Mouse MEL erythroleukemia cell polar metabolites under limiting versus ample folic acid

Mouse erythroleukemia (MEL) cells were grown in RPMI with 100 nM folic acid, a mild folate depletion, and compared with cells in 2,000 nM folic acid; neither group received inosine. Folate-bound one-carbon units are needed for two steps of de novo purine synthesis, for thymidylate synthesis and for the conversion of serine to glycine by serine hydroxymethyltransferase. Erythroid cells are especially sensitive to folate shortage, which causes megaloblastic anemia.

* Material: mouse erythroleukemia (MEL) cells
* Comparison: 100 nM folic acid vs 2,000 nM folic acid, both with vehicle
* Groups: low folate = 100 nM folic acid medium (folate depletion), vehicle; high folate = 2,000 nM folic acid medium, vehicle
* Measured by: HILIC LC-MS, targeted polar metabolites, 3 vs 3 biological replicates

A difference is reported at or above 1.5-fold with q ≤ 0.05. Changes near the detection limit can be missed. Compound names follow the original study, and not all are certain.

Of 89 compounds compared, 7 were higher and 3 lower in “low folate” than in “high folate”.

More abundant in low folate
Molecule	Fold	Consistent replicates	q
Serine	3.8x	3/3	0.002
CDP-choline	2.9x	3/3	0.0003
dCTP	2.4x	3/3	0.01
Ribose 1-phosphate	2.4x	3/3	0.0003
Carbamoylaspartic acid	2x	3/3	0.02
IMP	1.7x	3/3	0.003
PRPP	1.7x	3/3	0.02

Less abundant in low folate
Name	Fold	Consistent replicates	q
CAR 3:0	1.6x	3/3	0.03
CAR 5:0	1.6x	3/3	0.03
Argininosuccinic acid	1.5x	3/3	0.002

Serine shows the largest rise, consistent with less folate-dependent conversion of serine to glycine. PRPP, carbamoylaspartic acid, IMP and dCTP are also higher, pointing to altered flux through nucleotide synthesis. A small number of metabolites pass the change threshold, in keeping with a mild depletion.